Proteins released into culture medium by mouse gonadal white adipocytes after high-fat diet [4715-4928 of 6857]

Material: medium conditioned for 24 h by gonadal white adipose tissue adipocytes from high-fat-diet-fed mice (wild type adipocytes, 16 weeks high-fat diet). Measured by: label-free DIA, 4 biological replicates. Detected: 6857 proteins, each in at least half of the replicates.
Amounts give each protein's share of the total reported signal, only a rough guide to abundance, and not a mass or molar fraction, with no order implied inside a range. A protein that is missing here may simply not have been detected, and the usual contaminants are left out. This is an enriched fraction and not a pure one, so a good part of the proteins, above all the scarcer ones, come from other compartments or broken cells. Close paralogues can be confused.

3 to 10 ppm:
  Abcb11 – Bile salt export pump
  Abcf3 – ATP-binding cassette sub-family F member 3
  Acvrl1 – Activin receptor type-1-like
  Adgrv1 – Adhesion G-protein coupled receptor V1
  Adipor1 – Adiponectin receptor protein 1
  Adnp – Activity-dependent neuroprotector homeobox protein
  Agfg2 – Arf-GAP domain and FG repeat-containing protein 2
  Alkbh3 – Alpha-ketoglutarate-dependent dioxygenase alkB homolog 3
  Alox5 – Polyunsaturated fatty acid 5-lipoxygenase
  Anapc4 – Anaphase-promoting complex subunit 4
  Ankrd40 – Ankyrin repeat domain-containing protein 40
  Ap1s2 – AP-1 complex subunit sigma-2
  Ap4b1 – AP-4 complex subunit beta-1
  Armt1 – Damage-control phosphatase ARMT1
  Asap2 – Arf-GAP with SH3 domain, ANK repeat and PH domain-containing protein 2
  Atpaf1 – ATP synthase mitochondrial F1 complex assembly factor 1
  Bckdk – Branched-chain alpha-ketoacid dehydrogenase kinase
  Bfar – Bifunctional apoptosis regulator
  Brd4 – Bromodomain-containing protein 4
  Bri3bp – BRI3-binding protein
  Cald1 – Caldesmon 1
  Camsap2 – Calmodulin-regulated spectrin-associated protein 2
  Capn7 – Calpain-7
  Casp9 – Caspase-9
  Ccdc124 – Coiled-coil domain-containing protein 124
  Ccdc66 – Coiled-coil domain-containing protein 66
  Ccnk – Cyclin-K
  Cdk4 – Cyclin-dependent kinase 4
  Cetn3 – Centrin-3
  Clasp1 – CLIP-associating protein 1
  Cnnm3 – Metal transporter CNNM3
  Cog1 – Conserved oligomeric Golgi complex subunit 1
  Cog2 – Conserved oligomeric Golgi complex subunit 2
  Cog6 – Conserved oligomeric Golgi complex subunit 6
  Coq10a – Coenzyme Q-binding protein COQ10 homolog B, mitochondrial
  Cpxm1 – Probable carboxypeptidase X1
  Crybg1 – Crystallin beta-gamma domain containing 1
  Ctif – CBP80/20-dependent translation initiation factor
  Cttnbp2nl – CTTNBP2 N-terminal-like protein
  Cyb5r4 – Cytochrome b5 reductase 4
  Dcaf5 – DDB1- and CUL4-associated factor 5
  Ddr2 – Discoidin domain-containing receptor 2
  Ddx54 – ATP-dependent RNA helicase DDX54
  Dnajb12 – DnaJ homolog subfamily B member 12
  Dnttip2 – Deoxynucleotidyltransferase terminal-interacting protein 2
  Dolk – Dolichol kinase
  Dusp15 – Dual specificity phosphatase-like 15
  Dusp23 – Dual specificity protein phosphatase 23
  Dvl2 – Segment polarity protein dishevelled homolog DVL-2
  Dync2h1 – Cytoplasmic dynein 2 heavy chain 1
  Ece1 – Endothelin-converting enzyme 1
  Edem3 – ER degradation-enhancing alpha-mannosidase-like protein 3
  Eif1a – Eukaryotic translation initiation factor 1A
  Elp6 – Elongator complex protein 6
  Emb – Embigin
  Eml4 – Echinoderm microtubule-associated protein-like 4
  Enah – Protein enabled homolog
  Eno2 – Gamma-enolase
  Ep300 – Histone acetyltransferase p300
  Erc1 – ELKS/Rab6-interacting/CAST family member 1
  Exoc6 – Exocyst complex component 6
  F13b – Coagulation factor XIII B chain
  Fbxo3 – F-box only protein 3
  Fcgr4 – Low affinity immunoglobulin gamma Fc region receptor III-A
  Fcsk – L-fucose kinase
  Fes – Tyrosine-protein kinase Fes/Fps
  Fkbp5 – Peptidyl-prolyl cis-trans isomerase FKBP5
  Frmd4a – FERM domain-containing protein 4A
  Ftsj3 – pre-rRNA 2'-O-ribose RNA methyltransferase FTSJ3
  Furin – Furin
  Galnt6 – Polypeptide N-acetylgalactosaminyltransferase 6
  Gbp6 – Guanylate-binding protein 6
  Gcnt1 – Beta-1,3-galactosyl-O-glycosyl-glycoprotein beta-1,6-N-acetylglucosaminyltransferase
  Glmn – Glomulin
  Gm11627
  Gnl2 – Nucleolar GTP-binding protein 2
  Gpkow – G-patch domain and KOW motifs-containing protein
  Grsf1 – G-rich sequence factor 1
  Gstm7 – Glutathione S-transferase Mu 7
  Habp2 – Factor VII-activating protease
  Homer3 – Homer protein homolog 3
  Hras – GTPase HRas
  Idua – Alpha-L-iduronidase
  Il6st – Interleukin-6 receptor subunit beta
  Inpp5f – Phosphatidylinositide phosphatase SAC2
  Jag1 – Protein jagged-1
  Kctd17 – Potassium channel tetramerisation domain containing 17
  Kctd5 – BTB/POZ domain-containing protein KCTD5
  Kdm3b – Lysine-specific demethylase 3B
  Keap1 – Kelch-like ECH-associated protein 1
  Kif3a – Kinesin-like protein KIF3A
  Lama1 – Laminin subunit alpha-1
  Lemd3 – Inner nuclear membrane protein Man1
  Lig3 – DNA ligase 3
  Lmcd1 – LIM and cysteine-rich domains protein 1
  Lmf1 – Lipase maturation factor 1
  Lmtk2 – Serine/threonine-protein kinase LMTK2
  Lrba – Lipopolysaccharide-responsive and beige-like anchor protein
  Lrrc8a – Volume-regulated anion channel subunit LRRC8A
  Magi1 – Membrane-associated guanylate kinase, WW and PDZ domain-containing protein 1
  Mapre3 – Microtubule-associated protein RP/EB family member 3
  Matn1 – Matrilin-1
  Mboat7 – Membrane-bound acylglycerophosphatidylinositol O-acyltransferase MBOAT7
  Mcm6 – DNA replication licensing factor MCM6
  Meaf6 – Chromatin modification-related protein MEAF6
  Mettl3 – N(6)-adenosine-methyltransferase catalytic subunit METTL3
  Mfsd3 – Major facilitator superfamily domain-containing protein 3
  Miga2 – Mitoguardin 2
  Mon1b – Vacuolar fusion protein MON1 homolog B
  Morc2a – ATPase MORC2A
  Morf4l1 – Mortality factor 4-like protein 1
  Mrpl30 – Large ribosomal subunit protein uL30m
  Mrtfb – Myocardin-related transcription factor B
  Nab2 – NGFI-A-binding protein 2
  Ncaph – Condensin complex subunit 2
  Nck2 – Cytoplasmic protein NCK2
  Ncoa5 – Nuclear receptor coactivator 5
  Ndel1 – Nuclear distribution protein nudE-like 1
  Nfib – Nuclear factor 1 B-type
  Ngp – Neutrophilic granule protein
  Nhej1 – Non-homologous end-joining factor 1
  Nqo1 – NAD(P)H dehydrogenase [quinone] 1
  Nr3c1 – Glucocorticoid receptor
  Ntan1 – Protein N-terminal asparagine amidohydrolase
  Nubp2 – Cytosolic Fe-S cluster assembly factor NUBP2
  Nudt14 – Uridine diphosphate glucose pyrophosphatase NUDT14
  Osbpl2 – Oxysterol-binding protein-related protein 2
  Osmr – Oncostatin-M-specific receptor subunit beta
  Otud7b – OTU domain-containing protein 7B
  Paxx – Protein PAXX
  Pdcd4 – Programmed cell death protein 4
  Pdlim7 – PDZ and LIM domain protein 7
  Pdxp – Chronophin
  Pex11a – Peroxisomal membrane protein 11A
  Phf11 – PHD finger protein 11
  Phf3 – PHD finger protein 3
  Pik3ap1 – Phosphoinositide 3-kinase adapter protein 1
  Pip4k2b – Phosphatidylinositol 5-phosphate 4-kinase type-2 beta
  Pip4p2 – Type 2 phosphatidylinositol 4,5-bisphosphate 4-phosphatase
  Pitpnm2 – Membrane-associated phosphatidylinositol transfer protein 2
  Pnp2 – Purine nucleoside phosphorylase
  Pnpt1 – Polyribonucleotide nucleotidyltransferase 1, mitochondrial
  Polr2j – DNA-directed RNA polymerase II subunit RPB11
  Ppat – Amidophosphoribosyltransferase
  Ppwd1 – Peptidylprolyl isomerase domain and WD repeat-containing protein 1
  Praf2 – PRA1 family protein 2
  Prkce – Protein kinase C epsilon type
  Prkdc – DNA-dependent protein kinase catalytic subunit
  Ptdss1 – Phosphatidylserine synthase 1
  Q9CWB7 – Glutaredoxin-like protein C5orf63 homolog
  Qpctl – Glutaminyl-peptide cyclotransferase-like protein
  Qtrt2 – Queuine tRNA-ribosyltransferase accessory subunit 2
  Rab43 – Ras-related protein Rab-43
  Rb1cc1 – RB1-inducible coiled-coil protein 1
  Rbm42 – RNA-binding protein 42
  Rbm47 – RNA-binding protein 47
  Reps2 – RalBP1-associated Eps domain-containing protein 2
  Rfc5 – Replication factor C subunit 5
  Rgs1 – Regulator of G-protein signaling 1
  Rims1 – Regulating synaptic membrane exocytosis protein 1
  Riox2 – Ribosomal oxygenase 2
  Rnps1 – RNA-binding protein with serine-rich domain 1
  Rpl22l1 – Ribosomal protein eL22-like 1
  Rrp9 – U3 small nucleolar RNA-interacting protein 2
  Rsl1d1 – Ribosomal L1 domain-containing protein 1
  Rtf1 – RNA polymerase-associated protein RTF1 homolog
  Scap – Sterol regulatory element-binding protein cleavage-activating protein
  Scarf1 – Scavenger receptor class F member 1
  Sde2 – Splicing regulator SDE2
  Seh1l – Nucleoporin SEH1
  Septin6 – Septin-6
  Sfr1 – Swi5-dependent recombination DNA repair protein 1 homolog
  Slc35b1 – Solute carrier family 35 member B1
  Slc4a2 – Anion exchange protein 2
  Slc9a9 – Sodium/hydrogen exchanger 9
  Slit3 – Slit homolog 3 protein
  Smc2 – Structural maintenance of chromosomes protein 2
  Smcr8 – Guanine nucleotide exchange protein SMCR8
  Spn – Leukosialin
  Sptlc2 – Serine palmitoyltransferase 2
  Srp19 – Signal recognition particle 19 kDa protein
  Ssu72 – RNA polymerase II subunit A C-terminal domain phosphatase SSU72
  Stag1 – Cohesin subunit SA-1
  Taf11 – Transcription initiation factor TFIID subunit 11
  Tagln3 – Transgelin-3
  Tex2 – Testis-expressed protein 2
  Tgfbr3 – Transforming growth factor beta receptor type 3
  Themis2 – Protein THEMIS2
  Tle3 – Transducin-like enhancer protein 3
  Tm2d1 – TM2 domain-containing protein 1
  Tm9sf1 – Transmembrane 9 superfamily member 1
  Tmcc3 – Transmembrane and coiled-coil domain protein 3
  Tmem256 – Transmembrane protein 256
  Tmem278 – Transmembrane protein 278
  Tnfrsf23 – Tumor necrosis factor receptor superfamily member 23
  Trappc10 – Trafficking protein particle complex subunit 10
  Trhde – Thyrotropin-releasing hormone-degrading ectoenzyme
  Trp53i11 – Tumor protein p53-inducible protein 11
  Tspan14 – Tetraspanin-14
  Tvp23b – Golgi apparatus membrane protein TVP23 homolog B
  Ubr1 – E3 ubiquitin-protein ligase UBR1
  Ubr3 – E3 ubiquitin-protein ligase UBR3
  Vasn – Vasorin
  Vav3 – Guanine nucleotide exchange factor VAV3
  Vezt – Vezatin
  Vipas39 – Spermatogenesis-defective protein 39 homolog
  Vmn1r5 – Vomeronasal type-1 receptor
  Vrk1 – Serine/threonine-protein kinase VRK1
  Wdr18 – WD repeat-containing protein 18
  Wdr36 – WD repeat domain 36
  Wtap – Pre-mRNA-splicing regulator WTAP
  Yipf4 – Protein YIPF4
  Zfp976 – Zinc finger protein 976
  Zfpl1 – Zinc finger protein-like 1